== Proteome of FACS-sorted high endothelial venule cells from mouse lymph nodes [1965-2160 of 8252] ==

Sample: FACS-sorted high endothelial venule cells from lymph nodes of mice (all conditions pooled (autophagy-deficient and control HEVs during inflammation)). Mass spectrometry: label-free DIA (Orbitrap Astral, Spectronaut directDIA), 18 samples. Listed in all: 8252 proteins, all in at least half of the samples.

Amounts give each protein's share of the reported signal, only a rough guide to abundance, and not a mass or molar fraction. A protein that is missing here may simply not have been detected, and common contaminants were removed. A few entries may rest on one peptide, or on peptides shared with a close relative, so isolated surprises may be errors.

1965. E3 ubiquitin-protein ligase RMND5A (Rmnd5a) [Q80YQ8]	42 ppm
1966. Lysosomal acid glucosylceramidase (Gba1) [P17439]	42 ppm
1967. Secretory carrier-associated membrane protein 1 (Scamp1) [Q8K021]	42 ppm
1968. Ribosyldihydronicotinamide dehydrogenase [quinone] (Nqo2) [Q9JI75]	42 ppm
1969. Protein numb homolog (Numb) [Q9QZS3]	42 ppm
1970. Cell adhesion molecule CEACAM1 (Ceacam1) [P31809]	42 ppm
1971. Serine-threonine kinase receptor-associated protein (Strap) [Q9Z1Z2]	42 ppm
1972. Aminoacyl tRNA synthase complex-interacting multifunctional protein 1 (Aimp1) [P31230]	42 ppm
1973. Histidine--tRNA ligase, cytoplasmic (Hars1) [Q61035]	42 ppm
1974. Bisphosphoglycerate mutase (Bpgm) [P15327]	42 ppm
1975. Apolipoprotein B-100 (Apob) [E9Q414]	42 ppm
1976. Receptor-type tyrosine-protein phosphatase mu (Ptprm) [P28828]	42 ppm
1977. Treacle protein (Tcof1) [O08784]	42 ppm
1978. Integral membrane protein 2B (Itm2b) [O89051]	42 ppm
1979. Epsin-1 (Epn1) [Q80VP1]	42 ppm
1980. Rho-associated protein kinase 1 (Rock1) [P70335]	42 ppm
1981. E3 ubiquitin-protein ligase RBX1 (Rbx1) [P62878]	42 ppm
1982. Major facilitator superfamily domain-containing protein 10 (Mfsd10) [Q9D2V8]	42 ppm
1983. SWI/SNF-related matrix-associated actin-dependent regulator of chromatin subfamily B member 1 (Smarcb1) [Q9Z0H3]	42 ppm
1984. Epsin-2 (Epn2) [Q8CHU3]	42 ppm
1985. Propionyl-CoA carboxylase alpha chain, mitochondrial (Pcca) [Q91ZA3]	42 ppm
1986. Spermatid perinuclear RNA-binding protein (Strbp) [Q91WM1]	42 ppm
1987. Histone H2A type 1-B (H2ac4/H2ac6/H2ac7/…) [C0HKE1]	42 ppm
1988. Glycolipid transfer protein (Gltp) [Q9JL62]	42 ppm
1989. Striatin-4 (Strn4) [P58404]	42 ppm
1990. Putative phospholipase B-like 2 (Plbd2) [Q3TCN2]	42 ppm
1991. Sorting nexin-9 (Snx9) [Q91VH2]	42 ppm
1992. Transcription factor ETV6 (Etv6) [P97360]	42 ppm
1993. Tubulin polymerization-promoting protein family member 3 (Tppp3) [Q9CRB6]	42 ppm
1994. FRY like transcription coactivator (Fryl) [F8VQ05]	42 ppm
1995. Protein unc-119 homolog B (Unc119b) [Q8C4B4]	42 ppm
1996. Pre-mRNA-splicing factor SPF27 (Bcas2) [Q9D287]	42 ppm
1997. H/ACA ribonucleoprotein complex subunit 3 (Nop10) [Q9CQS2]	41 ppm
1998. StAR-related lipid transfer protein 8 (Stard8) [Q8K031]	41 ppm
1999. Integrator complex subunit 3 (Ints3) [Q7TPD0]	41 ppm
2000. Immunoglobulin kappa variable 6-13 (Igkv6-13) [A0A075B5N7]	41 ppm
2001. Mitochondrial import receptor subunit TOM20 homolog (Tomm20) [Q9DCC8]	41 ppm
2002. Syntaxin-binding protein 3 (Stxbp3) [Q60770]	41 ppm
2003. Alanine--tRNA ligase, cytoplasmic (Aars1) [Q8BGQ7]	41 ppm
2004. Integrin alpha-3 (Itga3) [Q62470]	41 ppm
2005. GTPase IMAP family member 8 (Gimap8) [Q75N62]	41 ppm
2006. Insulin-degrading enzyme (Ide) [Q9JHR7]	41 ppm
2007. Cyclin-Y (Ccny) [Q8BGU5]	41 ppm
2008. Nitric oxide synthase 3 (Nos3) [P70313]	41 ppm
2009. Pyruvate carboxylase, mitochondrial (Pc) [Q05920]	41 ppm
2010. Histone H2A (H2al2c) [A9Z055]	41 ppm
2011. Endoplasmic reticulum membrane protein complex subunit 7 (Emc7) [Q9EP72]	41 ppm
2012. Exocyst complex component 2 (Exoc2) [Q9D4H1]	41 ppm
2013. Charged multivesicular body protein 1B1 (Chmp1b1) [Q99LU0]	41 ppm
2014. Ubiquitin recognition factor in ER-associated degradation protein 1 (Ufd1) [P70362]	41 ppm
2015. Exosome complex component 10 (Exosc10) [P56960]	41 ppm
2016. Protein NipSnap homolog 1 (Nipsnap1) [O55125]	41 ppm
2017. U4/U6.U5 tri-snRNP-associated protein 1 (Sart1) [Q9Z315]	41 ppm
2018. Ras-related protein Rab-12 (Rab12) [P35283]	41 ppm
2019. Nuclear pore complex protein Nup155 (Nup155) [Q99P88]	41 ppm
2020. Coagulation factor V (F5) [O88783]	41 ppm
2021. Bifunctional 3'-phosphoadenosine 5'-phosphosulfate synthase 1 (Papss1) [Q60967]	41 ppm
2022. Polypeptide N-acetylgalactosaminyltransferase 2 (Galnt2) [Q6PB93]	41 ppm
2023. Transmembrane protein 87A (Tmem87a) [Q8BXN9]	41 ppm
2024. THO complex subunit 1 (Thoc1) [Q8R3N6]	41 ppm
2025. Zinc finger protein 706 (Znf706) [Q9D115]	41 ppm
2026. Glutaredoxin-related protein 5, mitochondrial (Glrx5) [Q80Y14]	41 ppm
2027. C-type lectin domain family 1 member A (Clec1a) [Q8BWY2]	41 ppm
2028. TSC22 domain family protein 2 (Tsc22d2) [E9Q7M2]	41 ppm
2029. Rho-associated protein kinase 2 (Rock2) [P70336]	41 ppm
2030. Ubiquitin-fold modifier-conjugating enzyme 1 (Ufc1) [Q9CR09]	41 ppm
2031. Multifunctional protein CAD (Cad) [B2RQC6]	41 ppm
2032. Pterin-4-alpha-carbinolamine dehydratase 2 (Pcbd2) [Q9CZL5]	41 ppm
2033. Sterol-4-alpha-carboxylate 3-dehydrogenase, decarboxylating (Nsdhl) [Q9R1J0]	40 ppm
2034. Nucleoporin 205 (Nup205) [B9EJ54]	40 ppm
2035. E3 UFM1-protein ligase 1 (Ufl1) [Q8CCJ3]	40 ppm
2036. Prefoldin subunit 1 (Pfdn1) [Q9CWM4]	40 ppm
2037. GMP synthase [glutamine-hydrolyzing] (Gmps) [Q3THK7]	40 ppm
2038. Metastasis-associated protein MTA3 (Mta3) [Q924K8]	40 ppm
2039. Aflatoxin B1 aldehyde reductase member 2 (Akr7a2) [Q8CG76]	40 ppm
2040. Eukaryotic initiation factor 4A-II (Eif4a2) [P10630]	40 ppm
2041. Pyrroline-5-carboxylate reductase 3 (Pycr3) [Q9DCC4]	40 ppm
2042. Nuclear respiratory factor 1 (Nrf1) [Q9WU00]	40 ppm
2043. Protein lin-7 homolog C (Lin7c) [O88952]	40 ppm
2044. Aspartate aminotransferase, cytoplasmic (Got1) [P05201]	40 ppm
2045. Hydroxymethylglutaryl-CoA synthase, mitochondrial (Hmgcs2) [P54869]	40 ppm
2046. Zinc finger CCHC domain-containing protein 8 (Zcchc8) [Q9CYA6]	40 ppm
2047. Angiopoietin-1 receptor (Tek) [Q02858]	40 ppm
2048. DNA-directed RNA polymerases I, II, and III subunit RPABC2 (Polr2f) [P61219]	40 ppm
2049. Transcriptional repressor p66 alpha (Gatad2a) [Q8CHY6]	40 ppm
2050. Endoplasmic reticulum-Golgi intermediate compartment protein 1 (Ergic1) [Q9DC16]	40 ppm
2051. Single Ig IL-1-related receptor (Sigirr) [Q9JLZ8]	40 ppm
2052. Isoamyl acetate-hydrolyzing esterase 1 homolog (Iah1) [Q9DB29]	40 ppm
2053. Pyrroline-5-carboxylate reductase 2 (Pycr2) [Q922Q4]	40 ppm
2054. Aspartyl/asparaginyl beta-hydroxylase (Asph) [Q8BSY0]	40 ppm
2055. WD repeat-containing protein 82 (Wdr82) [Q8BFQ4]	40 ppm
2056. Ubiquitin-like modifier-activating enzyme 7 (Uba7) [Q9DBK7]	40 ppm
2057. Endothelial cell-specific chemotaxis regulator (Ecscr) [Q3TZW0]	40 ppm
2058. Desmin (Des) [P31001]	40 ppm
2059. F-BAR domain only protein 2 (Fcho2) [Q3UQN2]	40 ppm
2060. Protein mono-ADP-ribosyltransferase PARP9 (Parp9) [Q8CAS9]	40 ppm
2061. Oncostatin-M-specific receptor subunit beta (Osmr) [O70458]	40 ppm
2062. 182 kDa tankyrase-1-binding protein (Tnks1bp1) [P58871]	40 ppm
2063. Secretory carrier-associated membrane protein 4 (Scamp4) [Q9JKV5]	40 ppm
2064. Signal recognition particle subunit SRP54 (Srp54) [P14576]	40 ppm
2065. DnaJ homolog subfamily C member 10 (Dnajc10) [Q9DC23]	40 ppm
2066. GTPase NRas (Nras) [P08556]	40 ppm
2067. Vesicle transport through interaction with t-SNAREs homolog 1B (Vti1b) [O88384]	40 ppm
2068. Eukaryotic peptide chain release factor subunit 1 (Etf1) [Q8BWY3]	40 ppm
2069. Ubiquitin-conjugating enzyme E2 K (Ube2k) [P61087]	40 ppm
2070. Inorganic pyrophosphatase 2, mitochondrial (Ppa2) [Q91VM9]	40 ppm
2071. Lysophospholipid acyltransferase 5 (Lpcat3) [Q91V01]	40 ppm
2072. Threonine--tRNA ligase 1, cytoplasmic (Tars1) [Q9D0R2]	40 ppm
2073. THO complex subunit 7 homolog (Thoc7) [Q7TMY4]	40 ppm
2074. Argininosuccinate lyase (Asl) [Q91YI0]	39 ppm
2075. Selenoprotein H (Selenoh) [Q3UQA7]	39 ppm
2076. Integrator complex subunit 7 (Ints7) [Q7TQK1]	39 ppm
2077. Glycerol-3-phosphate dehydrogenase 1-like protein (Gpd1l) [Q3ULJ0]	39 ppm
2078. Omega-amidase NIT2 (Nit2) [Q9JHW2]	39 ppm
2079. Nuclear pore complex protein Nup54 (Nup54) [Q8BTS4]	39 ppm
2080. ATP-dependent RNA helicase DDX42 (Ddx42) [Q810A7]	39 ppm
2081. Zinc finger protein 512 (Znf512) [Q69Z99]	39 ppm
2082. Refilin-B (Rflnb) [Q5SVD0]	39 ppm
2083. U6 snRNA-associated Sm-like protein LSm5 (Lsm5) [P62322]	39 ppm
2084. Signal recognition particle subunit SRP68 (Srp68) [Q8BMA6]	39 ppm
2085. Guanine nucleotide-binding protein G(I)/G(S)/G(O) subunit gamma-T2 (Gngt2) [Q61017]	39 ppm
2086. Transcriptional repressor CTCF (Ctcf) [Q61164]	39 ppm
2087. E3 ubiquitin-protein ligase DTX3L (Dtx3l) [Q3UIR3]	39 ppm
2088. RNA cytidine acetyltransferase (Nat10) [Q8K224]	39 ppm
2089. Craniofacial development protein 1 (Cfdp1) [O88271]	39 ppm
2090. Tyrosine--tRNA ligase, cytoplasmic (Yars1) [Q91WQ3]	39 ppm
2091. Serine hydrolase BPHL (Bphl) [Q8R164]	39 ppm
2092. Peptidyl-prolyl cis-trans isomerase FKBP8 (Fkbp8) [O35465]	39 ppm
2093. UDP-glucuronosyltransferase 1A7 (Ugt1a7) [Q6ZQM8]	39 ppm
2094. Atypical chemokine receptor 1 (Ackr1) [Q9QUI6]	39 ppm
2095. COP9 signalosome complex subunit 8 (Cops8) [Q8VBV7]	39 ppm
2096. AP-3 complex subunit delta-1 (Ap3d1) [O54774]	39 ppm
2097. Methionine aminopeptidase 2 (Metap2) [O08663]	39 ppm
2098. RNA-binding protein FXR2 (Fxr2) [Q9WVR4]	39 ppm
2099. Carbohydrate sulfotransferase 4 (Chst4) [Q9R1I1]	39 ppm, seen in 11 of 18
2100. Histone deacetylase 2 (Hdac2) [P70288]	39 ppm
2101. Methylmalonyl-CoA mutase, mitochondrial (Mmut) [P16332]	39 ppm
2102. RNA-binding protein FXR1 (Fxr1) [Q61584]	39 ppm
2103. Superkiller complex protein 8 (Skic8) [Q9ERF3]	39 ppm
2104. Tapasin-related protein (Tapbpl) [Q8VD31]	39 ppm
2105. 1-acyl-sn-glycerol-3-phosphate acyltransferase delta (Agpat4) [Q8K4X7]	39 ppm
2106. Insulin receptor (Insr) [P15208]	39 ppm
2107. Protein SGT1 homolog (Sugt1) [Q9CX34]	38 ppm
2108. Motile sperm domain-containing protein 2 (Mospd2) [Q9CWP6]	38 ppm
2109. Serine/threonine-protein phosphatase 2A 56 kDa regulatory subunit alpha isoform (Ppp2r5a) [Q6PD03]	38 ppm
2110. NAD-dependent malic enzyme, mitochondrial (Me2) [Q99KE1]	38 ppm
2111. 1-phosphatidylinositol 4,5-bisphosphate phosphodiesterase gamma-1 (Plcg1) [Q62077]	38 ppm
2112. Collagen alpha-1(XV) chain (Col15a1) [O35206]	38 ppm
2113. LIX1-like protein (Lix1l) [Q8BQ89]	38 ppm
2114. Ephrin type-B receptor 4 (Ephb4) [P54761]	38 ppm
2115. Immunoglobulin heavy constant gamma 2B (Ighg2b) [P01867]	38 ppm
2116. ADP-ribosylation factor-like protein 3 (Arl3) [Q9WUL7]	38 ppm
2117. Caspase-8 (Casp8) [O89110]	38 ppm
2118. Myosin phosphatase Rho-interacting protein (Mprip) [P97434]	38 ppm
2119. Stathmin (Stmn1) [P54227]	38 ppm
2120. Transcription elongation factor SPT4-A (Supt4h1a/Supt4h1b) [P63271]	38 ppm
2121. Protein FAM136A (Fam136a) [Q9CR98]	38 ppm
2122. Transmembrane protein 104 (Tmem104) [Q3TB48]	38 ppm
2123. Alpha-1,3-mannosyl-glycoprotein 2-beta-N-acetylglucosaminyltransferase (Mgat1) [P27808]	38 ppm
2124. Protocadherin 1 (Pcdh1) [Q8CFX3]	38 ppm
2125. Dystroglycan 1 (Dag1) [Q62165]	38 ppm
2126. Tripartite motif-containing protein 16 (Trim16) [Q99PP9]	38 ppm
2127. Tyrosine-protein phosphatase non-receptor type 6 (Ptpn6) [P29351]	38 ppm
2128. Serine protease inhibitor A3K (Serpina3k) [P07759]	38 ppm
2129. Ribosomal L1 domain-containing protein 1 (Rsl1d1) [Q8BVY0]	38 ppm
2130. Protein phosphatase 1A (Ppm1a) [P49443]	38 ppm
2131. Ubiquitin-like protein 5 (Ubl5) [Q9EPV8]	38 ppm
2132. RNA-binding motif, single-stranded-interacting protein 1 (Rbms1) [Q91W59]	38 ppm
2133. MYG1 exonuclease (Myg1) [Q9JK81]	38 ppm
2134. Nuclear RNA export factor 1 (Nxf1) [Q99JX7]	38 ppm
2135. Nuclear cap-binding protein subunit 1 (Ncbp1) [Q3UYV9]	38 ppm
2136. Immunoglobulin-binding protein 1 (Igbp1) [Q61249]	38 ppm
2137. Lysophosphatidylserine lipase ABHD12 (Abhd12) [Q99LR1]	38 ppm
2138. ATP-dependent RNA helicase DDX18 (Ddx18) [Q8K363]	38 ppm
2139. D-glutamate cyclase, mitochondrial (Dglucy) [Q8BH86]	38 ppm
2140. Importin-5 (Ipo5) [Q8BKC5]	38 ppm
2141. CUGBP Elav-like family member 1 (Celf1) [P28659]	38 ppm
2142. Guanine nucleotide-binding protein G(i) subunit alpha-3 (Gnai3) [Q9DC51]	37 ppm
2143. Adhesion G protein-coupled receptor L4 (Adgrl4) [Q923X1]	37 ppm
2144. Protein DDI1 homolog 2 (Ddi2) [A2ADY9]	37 ppm
2145. Peptidyl-prolyl cis-trans isomerase E (Ppie) [Q9QZH3]	37 ppm
2146. Ran-binding protein 3 (Ranbp3) [Q9CT10]	37 ppm
2147. Regulator of nonsense transcripts 1 (Upf1) [Q9EPU0]	37 ppm
2148. Thyroid hormone-inducible hepatic protein (Thrsp) [Q62264]	37 ppm
2149. Titin (Ttn) [A2ASS6]	37 ppm
2150. Hydroxyacylglutathione hydrolase, mitochondrial (Hagh) [Q99KB8]	37 ppm
2151. Hepatocyte growth factor-regulated tyrosine kinase substrate (Hgs) [Q99LI8]	37 ppm
2152. Paraspeckle component 1 (Pspc1) [Q8R326]	37 ppm
2153. Fibrinogen gamma chain (Fgg) [Q8VCM7]	37 ppm
2154. Cytoplasmic aconitate hydratase (Aco1) [P28271]	37 ppm
2155. Dipeptidyl peptidase 3 (Dpp3) [Q99KK7]	37 ppm
2156. Alkaline phosphatase, tissue-nonspecific isozyme (Alpl) [P09242]	37 ppm
2157. ADP-ribosylhydrolase ARH3 (Adprs) [Q8CG72]	37 ppm
2158. Transmembrane protein 214 (Tmem214) [Q8BM55]	37 ppm
2159. Thimet oligopeptidase (Thop1) [Q8C1A5]	37 ppm
2160. Serine palmitoyltransferase 2 (Sptlc2) [P97363]	37 ppm